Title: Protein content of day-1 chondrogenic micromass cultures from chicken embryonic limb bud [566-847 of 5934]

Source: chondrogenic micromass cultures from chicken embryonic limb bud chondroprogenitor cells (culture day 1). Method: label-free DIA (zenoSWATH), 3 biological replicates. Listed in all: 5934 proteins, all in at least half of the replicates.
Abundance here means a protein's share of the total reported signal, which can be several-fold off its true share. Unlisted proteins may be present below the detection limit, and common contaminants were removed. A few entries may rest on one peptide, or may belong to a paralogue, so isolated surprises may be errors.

Rank,Gene,Protein name,Abundance (ppm)
566,NDUFA13,Complex I-B16.6,290
567,GMFB,Glia maturation factor,290
568,AKR1D1,Aldo_ket_red domain-containing protein,290
569,ALDH7A1,Aldehyde dehydrogenase (NAD(+)),290
570,EIF6,Eukaryotic translation initiation factor 6,290
571,ANP32E,Acidic leucine-rich nuclear phosphoprotein 32 family member E,290
572,RCJMB04_1g10,OMPdecase,290
573,ABCE1,Uncharacterized protein,280
574,CORO1C,Coronin,280
575,RCC1,Uncharacterized protein,280
576,TCERG1,Uncharacterized protein,280
577,GRSF1,Uncharacterized protein,280
578,ACADL,"Long-chain specific acyl-CoA dehydrogenase, mitochondrial",280
579,EIF3G,Eukaryotic translation initiation factor 3 subunit G,280
580,PSMA6,Proteasome subunit alpha type,280
581,PDCD6IP,BRO1 domain-containing protein,280
582,NNT,Proton-translocating NAD(P)(+) transhydrogenase,280
583,A0A3Q2UDG3,eIF-3c_N domain-containing protein,280
584,SNRPGP15,Small nuclear ribonucleoprotein G,280
585,VPS35,Vacuolar protein sorting-associated protein 35,280
586,RPN2,Dolichyl-diphosphooligosaccharide--protein glycosyltransferase subunit 2,280
587,GLUD2,Glutamate dehydrogenase (NAD(P)(+)),280
588,RARS,"Arginine--tRNA ligase, cytoplasmic",280
589,FKBP9,Peptidylprolyl isomerase,280
590,RBM23,Uncharacterized protein,280
591,PSMD6,26S proteasome non-ATPase regulatory subunit 6,280
592,CG-16,Galectin,280
593,NDUFA12,NADH dehydrogenase [ubiquinone] 1 alpha subcomplex subunit 12,280
594,CTBPL,Uncharacterized protein,270
595,NIN,Uncharacterized protein,270
596,RTN3,Reticulon,270
597,NSFL1C,NSFL1 cofactor p47,270
598,ALDH9A1,Aldedh domain-containing protein,270
599,PSMB2,Proteasome subunit beta,270
600,SEC11A,Signal peptidase complex catalytic subunit SEC11,270
601,ATAD3B,AAA domain-containing protein,270
602,LOC107056441,Coronin,270
603,RCJMB04_13p14,Asparagine--tRNA ligase,270
604,RCJMB04_5e8,RRM domain-containing protein,270
605,PSMD4,26S proteasome non-ATPase regulatory subunit 4,270
606,MAP1S,Uncharacterized protein,270
607,MAT1A,Methionine adenosyltransferase,270
608,EIF3D,Eukaryotic translation initiation factor 3 subunit D,270
609,ACTR1A,Uncharacterized protein,270
610,PDHB,Pyruvate dehydrogenase E1 component subunit beta,270
611,UGP2,UTP--glucose-1-phosphate uridylyltransferase,260
612,F1NH79,DNA helicase,260
613,PURH,5-aminoimidazole-4-carboxamide ribonucleotide formyltransferase,260
614,IPO7,Importin N-terminal domain-containing protein,260
615,cRac1A,small monomeric GTPase,260
616,LBR,3-beta-hydroxysterol Delta (14)-reductase,260
617,IARS,Isoleucyl-tRNA synthetase,260
618,PPP2CA,Serine/threonine-protein phosphatase,260
619,AP2A2,AP-2 complex subunit alpha,260
620,TLN1,Talin-1,260
621,TOP2B,DNA topoisomerase 2,260
622,ENAH,WH1 domain-containing protein,260
623,CALD1,Caldesmon,260
624,EIF4H,Eukaryotic translation initiation factor 4H,260
625,RCJMB04_1i19,Thymopoietin,260
626,LOC100859645,Glutathione transferase,260
627,CALM1,Uncharacterized protein,260
628,CYB5B,Cytochrome b5 heme-binding domain-containing protein,260
629,PSMA5,Proteasome subunit alpha type,260
630,EIF2B,Eukaryote initiation factor 2 beta,260
631,IMMT,MICOS complex subunit MIC60,260
632,AP1B1,AP complex subunit beta,260
633,MGEA5,Protein O-GlcNAcase,250
634,SF3A1,Uncharacterized protein,250
635,MYEF2,Uncharacterized protein,250
636,ZMPSTE24,CAAX prenyl protease,250
637,NIPSNAP2,NIPSNAP domain-containing protein,250
638,SSRP1,FACT complex subunit SSRP1,250
639,ALDH18A1,Delta-1-pyrroline-5-carboxylate synthase,250
640,CDV3,Protein CDV3 homolog,250
641,GSN,Actin-depolymerizing factor,250
642,RCJMB04_4g4,RRM domain-containing protein,250
643,USO1,General vesicular transport factor p115,250
644,UQCRQ,Complex III subunit 8,250
645,AP2B1,AP complex subunit beta,250
646,SMARCA5,Uncharacterized protein,250
647,RPF2,Ribosome production factor 2 homolog,250
648,MRPS17,Uncharacterized protein,250
649,TARDBP,TAR DNA-binding protein 43,250
650,KHDRBS1,"KH domain-containing, RNA-binding, signal transduction-associated protein 1",250
651,SLC25A11,Uncharacterized protein,250
652,AP1G1,AP-1 complex subunit gamma,250
653,PABPN1,RRM domain-containing protein,250
654,HDLBP,Vigilin,250
655,RP11-529K1.3,RNA helicase,250
656,RAB18L,Uncharacterized protein,250
657,GSPT2,Tr-type G domain-containing protein,250
658,GOT1,Aspartate aminotransferase,250
659,GATD3A,DJ-1/PfpI domain-containing protein,250
660,MCM6,DNA helicase,250
661,RRBP1,Rib_recp_KP_reg domain-containing protein,250
662,QKI,Protein quaking,240
663,MYL3,Uncharacterized protein,240
664,TOMM70,TPR_REGION domain-containing protein,240
665,RCJMB04_4l9,M20_dimer domain-containing protein,240
666,VPS29,Vacuolar protein sorting-associated protein 29,240
667,SPTBN1,Spectrin beta chain,240
668,USP7,Ubiquitin carboxyl-terminal hydrolase 7,240
669,RCJMB04_4k14,Threonyl-tRNA synthetase,240
670,MDN1,Midasin,240
671,A0A3Q2TWG2,Helicase C-terminal domain-containing protein,240
672,CNDP2,M20_dimer domain-containing protein,240
673,PPIH,Peptidyl-prolyl cis-trans isomerase,240
674,HSPA4,Heat shock 70 kDa protein 4,240
675,UBA2,SUMO-activating enzyme subunit 2,240
676,NDUFB5,Complex I-SGDH,240
677,TBCK,TBC domain-containing protein kinase-like protein,240
678,MSH6,DNA mismatch repair protein,240
679,PSAT1,Phosphoserine aminotransferase,240
680,RCJMB04_6k8,WD_REPEATS_REGION domain-containing protein,240
681,PDHA2,Pyruvate dehydrogenase E1 component subunit alpha,240
682,MTHFD1,"C-1-tetrahydrofolate synthase, cytoplasmic",240
683,FKBP3,Peptidylprolyl isomerase,240
684,OLA1,Obg-like ATPase 1,240
685,PSMB4,Proteasome subunit beta,240
686,NDUFB6,Complex I-B17,240
687,NAP1L4,Uncharacterized protein,240
688,IDI2,Isopentenyl-diphosphate Delta-isomerase,240
689,PRPS1L1,Ribose-phosphate diphosphokinase,240
690,LOC396224,IF rod domain-containing protein,240
691,SAP18,18 kDa Sin3-associated polypeptide,240
692,PFKP,ATP-dependent 6-phosphofructokinase,240
693,IQGAP2,Uncharacterized protein,240
694,NUP93,Nuclear pore complex protein Nup93,240
695,HARS2,Histidine--tRNA ligase,230
696,CPSF6,Cleavage and polyadenylation specificity factor subunit 6,230
697,UBE2D3,UBC core domain-containing protein,230
698,ZNF207,Uncharacterized protein,230
699,SUCLG1,Succinate--CoA ligase,230
700,MRPL12,Uncharacterized protein,230
701,RCC2,Uncharacterized protein,230
702,CDC5L,Uncharacterized protein,230
703,MRI1,Methylthioribose-1-phosphate isomerase,230
704,YARS,Tyrosine--tRNA ligase,230
705,AIFM1,Uncharacterized protein,230
706,TPM4,Uncharacterized protein,230
707,GART,Trifunctional purine biosynthetic protein adenosine-3,230
708,TIA1,Uncharacterized protein,230
709,ACAD9,Uncharacterized protein,230
710,C5H14orf4,IRF-2BP1_2 domain-containing protein,230
711,API5,Apoptosis inhibitor 5,220
712,PPP1CA,Serine/threonine-protein phosphatase,220
713,PPA1,Inorganic diphosphatase,220
714,LOC107049075,J domain-containing protein,220
715,Mtch2,Mitochondrial carrier homolog 2,220
716,ALDH1A2,Retinal dehydrogenase 2,220
717,TFG,PB1 domain-containing protein,220
718,ATXN2L,LsmAD domain-containing protein,220
719,AKR1A1,Alcohol dehydrogenase (NADP(+)),220
720,SMARCA1,Uncharacterized protein,220
721,DDX23,RNA helicase,220
722,EIF3I,Eukaryotic translation initiation factor 3 subunit I,220
723,ATP6V1A,H(+)-transporting two-sector ATPase,220
724,GNAI2,Guanine nucleotide-binding protein G(i) subunit alpha-2,220
725,A0A3Q3AG75,Glycine hydroxymethyltransferase,220
726,ARL1,Uncharacterized protein,220
727,FARSB,Phenylalanyl-tRNA synthetase beta subunit,220
728,DNM1,Dynamin GTPase,220
729,RCJMB04_19g16,L-type lectin-like domain-containing protein,220
730,UBE2K,E2 ubiquitin-conjugating enzyme,220
731,MCM4,DNA helicase,220
732,MTA2,Uncharacterized protein,220
733,PAK2,Non-specific serine/threonine protein kinase,220
734,DNAJA4,Uncharacterized protein,220
735,COPG1,Coatomer subunit gamma,220
736,APOO,MICOS complex subunit,220
737,QDPR,Uncharacterized protein,220
738,CTTN,SH3 domain-containing protein,220
739,SEPT12,Septin,220
740,UCHL5,Ubiquitin carboxyl-terminal hydrolase,220
741,LARS,Leucyl-tRNA synthetase,220
742,JMY,WH2 domain-containing protein,210
743,ERGIC1,Uncharacterized protein,210
744,AFABP,Adipocyte-type fatty acid-binding protein,210
745,ISYNA1,Inositol-3-phosphate synthase,210
746,LMCD1,Uncharacterized protein,210
747,NUCB2,Uncharacterized protein,210
748,NUP205,Uncharacterized protein,210
749,RCJMB04_17k23,MSP domain-containing protein,210
750,LOC107049545,Cytochrome c oxidase polypeptide Vb,210
751,GLG1,Golgi apparatus protein 1,210
752,CDC42,Cell division control protein 42 homolog,210
753,RCJMB04_2a19,WD_REPEATS_REGION domain-containing protein,210
754,RBM8A,RNA-binding protein 8A,210
755,DDB1,DNA damage-binding protein 1,210
756,DDX1,ATP-dependent RNA helicase DDX1,210
757,HK2,Hexokinase,210
758,PPP1CA,Serine/threonine-protein phosphatase,210
759,CASP3,Caspase-3,210
760,UQCR10,Uncharacterized protein,210
761,CPS1,Uncharacterized protein,210
762,USP13,Ubiquitin carboxyl-terminal hydrolase,210
763,SH3GL1,Endophilin-A2,210
764,MYL4,Myosin light polypeptide 6,210
765,DEK,SAP domain-containing protein,210
766,A0A3Q2U5G8,Uncharacterized protein,210
767,CBR3,Uncharacterized protein,210
768,KTN1,Kinectin,210
769,PSMD1,26S proteasome non-ATPase regulatory subunit 1,210
770,CTNNB1,Uncharacterized protein,210
771,CYB5R1,NADH-cytochrome b5 reductase,210
772,GNA11,Uncharacterized protein,210
773,O57613,Paranemin,210
774,TUBA4A,Tubulin alpha chain,210
775,TMX3,Thioredoxin domain-containing protein,210
776,MRPL44,Uncharacterized protein,210
777,CISD1,ZnF_CDGSH domain-containing protein,210
778,ERP44,Thioredoxin domain-containing protein,200
779,RCJMB04_21l24,"Alpha-1,4 glucan phosphorylase",200
780,ARL8B,Uncharacterized protein,200
781,DNM1L,Dynamin-1-like protein,200
782,MYOF,Uncharacterized protein,200
783,NHP2,Ribonucloprotein,200
784,TNPO1,Importin N-terminal domain-containing protein,200
785,GTPBP10,Uncharacterized protein,200
786,SEPHS2L,"Selenide, water dikinase",200
787,MGST1,Glutathione transferase,200
788,MRTO4,Ribosome assembly factor mrt4,200
789,SMC1,Structural maintenance of chromosomes protein,200
790,RCJMB04_2j15,Protein kinase domain-containing protein,200
791,SPTAN1,"Spectrin alpha chain, non-erythrocytic 1",200
792,UBL5,Ubiquitin-like protein 5,200
793,PPID,Uncharacterized protein,200
794,TIMM50,Mitochondrial import inner membrane translocase subunit TIM50,200
795,TES,Testin,200
796,E1BSR5,PWI domain-containing protein,200
797,BNAS1,BASH/BLNK N-terminal associated protein 1,200
798,NDUFS2,Complex I-49kD,200
799,TPM2,Tropomyosin beta chain,200
800,SUCLA2,Succinate--CoA ligase,200
801,DNAJC8,J domain-containing protein,200
802,ATF1,Uncharacterized protein,200
803,GPC4,Uncharacterized protein,200
804,PPP2R2A,Serine/threonine-protein phosphatase 2A 55 kDa regulatory subunit B,200
805,PWP2,Uncharacterized protein,200
806,DJ-1,Maillard deglycase,200
807,ANXA1,Annexin,200
808,SMARCE1,HMG box domain-containing protein,200
809,SDHA,"Succinate dehydrogenase [ubiquinone] flavoprotein subunit, mitochondrial",200
810,GRPEL1,GrpE protein homolog,200
811,TPR,Nucleoprotein TPR,200
812,TWF1,Uncharacterized protein,200
813,RCJMB04_33n14,"NADH dehydrogenase [ubiquinone] flavoprotein 1, mitochondrial",200
814,Alx-4,Paired type homeodomain protein,200
815,CKAP5,Uncharacterized protein,200
816,CNOT1,Uncharacterized protein,200
817,DNAJA2,Uncharacterized protein,190
818,MRPS16,Uncharacterized protein,190
819,SDCBP,Uncharacterized protein,190
820,AKR1E2,Aldo_ket_red domain-containing protein,190
821,TMOD3,Uncharacterized protein,190
822,PFDN2,Uncharacterized protein,190
823,TIE1,Receptor protein-tyrosine kinase,190
824,FBP,Uncharacterized protein,190
825,LTA4H,Leukotriene A(4) hydrolase,190
826,AP1M1,AP-1 complex subunit mu-1,190
827,COTL1,ADF actin binding protein,190
828,SLMAP,FHA domain-containing protein,190
829,NOP2,SAM_MT_RSMB_NOP domain-containing protein,190
830,A0A3Q2U5U9,Uncharacterized protein,190
831,KLC1,Kinesin light chain,190
832,TXNDC17,Thioredoxin domain-containing protein 17,190
833,RCJMB04_2m11,Helicase_PWI domain-containing protein,190
834,NOP16,Nucleolar protein 16,190
835,A0A3Q2U8W3,TNase-like domain-containing protein,190
836,TMED2,GOLD domain-containing protein,190
837,RCJMB04_33j6,PX domain-containing protein,190
838,AIMP2,Aminoacyl tRNA synthase complex-interacting multifunctional protein 2,190
839,HNRNPKL,Heterogeneous nuclear ribonucleoprotein K,190
840,HSPH1,Heat shock 110 kDa protein,190
841,MAP2,Microtubule-associated protein,190
842,PTMA,Uncharacterized protein,190
843,CLTCL1,Clathrin heavy chain,190
844,NAT10,RNA cytidine acetyltransferase,190
845,ACSL4,AMP-binding domain-containing protein,190
846,LOC107048987,Methyltransf_11 domain-containing protein,190
847,TXNDC12,Thioredoxin domain-containing protein 12,190